# adk (Adenylate kinase) in Staphylococcus aureus

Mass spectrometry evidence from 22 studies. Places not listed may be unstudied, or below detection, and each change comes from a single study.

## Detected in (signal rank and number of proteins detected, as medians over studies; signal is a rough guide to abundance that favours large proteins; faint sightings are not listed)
- cultured cells [rank 170 of 1300 (20 studies, middle half 150 to 210)]

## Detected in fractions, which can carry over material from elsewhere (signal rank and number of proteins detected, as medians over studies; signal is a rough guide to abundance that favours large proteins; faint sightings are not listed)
- cultured cells, cell surface [rank 170 of 750 (1 study)]
- cultured cells, culture medium [rank 260 of 1100 (2 studies, 190 to 330)]

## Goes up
- crizotinib (0.5x MIC, 2 h) vs untreated [S. aureus Newman cultured in TSB]: 1.6-fold (n=3)
- monensin-resistant mutant 2 vs susceptible parent strain [Staphylococcus aureus USA300 JE2 strains grown in Mueller-Hinton broth]: 1.3-fold (n=2)
- monensin-resistant mutant 4 vs susceptible parent strain [Staphylococcus aureus USA300 JE2 strains grown in Mueller-Hinton broth]: 1.3-fold (n=2)

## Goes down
- A549 cell infection environment vs TSB medium [ciprofloxacin-resistant Staphylococcus aureus (strain NCTC 8325 background)]: 2.6-fold (n=3)
- A549 cell infection environment vs TSB medium [ciprofloxacin-sensitive Staphylococcus aureus (strain NCTC 8325 background)]: 2-fold (n=3)
- growth on bovine serum vs growth on BHI [Staphylococcus aureus JE2 (MRSA) cultures grown on agar]: 1.9-fold (n=5)
- growth in milk vs growth on BHI [Staphylococcus aureus JE2 (MRSA) cultures grown on agar]: 6.9-fold (n=5)
- growth in milk vs growth on bovine serum [Staphylococcus aureus JE2 (MRSA) cultures grown on agar]: 3.5-fold (n=5)